**LC-MS/MS (positive mode) metabolite profile of lung from female db/db mice breathing room air**

db/db mice lack a functional leptin receptor and become obese and diabetic. Lungs from young adult females on a C57BL/6 background were collected a day after three hours of room-air exposure, flushed of blood, and analysed by liquid chromatography–tandem mass spectrometry in positive ion mode.

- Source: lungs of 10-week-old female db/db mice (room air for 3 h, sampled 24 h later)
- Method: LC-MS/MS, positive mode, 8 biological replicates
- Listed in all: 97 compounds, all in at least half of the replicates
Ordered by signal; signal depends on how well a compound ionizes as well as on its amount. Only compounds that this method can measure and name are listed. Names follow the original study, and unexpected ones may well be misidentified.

Leucine; Phenylalanine; Glycerophosphocholine; Valine; CAR 2:0; Nicotinamide; Isoleucine; Glutathione disulfide; Creatine; LPC 16:0; AMP; Proline; Tyrosine; LPC 18:0; Carnitine; Choline; Sphingosine; Glutamine; LPE 22:6; Methionine; Tryptophan; LPE 20:4; LPE 22:5; 3-Dehydrocarnitine; Glutathione; LPC 16:1; Taurine; Arginine; CAR 16:0.
Betaine; Phosphocholine; LPC 18:1; LPC 20:4; Ergothioneine; LPC 18:2; Pantothenic acid; LPC 22:6; Cytidine; CAR 3:0; LPC 14:0; Heme; CAR 18:1; GMP; CMP; Sphinganine; CAR 18:0; gamma-Glutamylglutamic acid; Threonine; Hydroxyisovalerylcarnitine; Deoxycarnitine; CAR 4:0; LPC 22:5; Isovalerylcarnitine; Adenosine; Hydroxybutyrylcarnitine; Guanosine; S-Methylglutathione; C-Glycosyltryptophan.
UMP; gamma-Glutamylglutamine; 5-Aminovaleric acid; 5'-Methylthioadenosine; Spermidine; Isobutyrylcarnitine; N-delta-Acetylornithine; CAR 5:0; Stachydrine; UDP-N-acetylhexosamine; CDP-ethanolamine; Pipecolic acid; IMP; Citrulline; Ophthalmic acid; CDP-choline; Trigonelline; Prolylproline; Pro-Hyp-Pro; ADMA or SDMA; gamma-Glutamylleucine; Cysteine-glutathione disulfide; LPC 17:0; Glycylproline; Glycylleucine; Kynurenine: detected in 7 of 8; 3-Ureidopropionic acid; LPC 20:0; Methionine sulfoxide.
Succinylcarnitine; Homocitrulline; 1-Methyladenosine; Riboflavin; Corticosterone: detected in 6 of 8; gamma-Glutamylthreonine; gamma-Glutamyltyrosine; Biopterin: detected in 7 of 8; gamma-Glutamylphenylalanine: detected in 6 of 8; NAD+.

Lysophosphatidylcholines such as LPC 16:0 and LPC 18:0 are prominent. The share of oxidized glutathione exceeds that of the reduced form, which commonly arises during sample handling.